Sus scrofa EED Embryonic ectoderm development

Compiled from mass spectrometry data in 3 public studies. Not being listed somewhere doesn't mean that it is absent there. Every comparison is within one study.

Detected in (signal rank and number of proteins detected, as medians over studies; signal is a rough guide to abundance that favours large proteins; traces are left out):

• peripheral blood mononuclear cells  no. 1600 of 2800 (1 study)
• granulosa cells  no. 2200 of 3100 (1 study)
• pancreatic ductal organoids  no. 5000 of 8300 (1 study)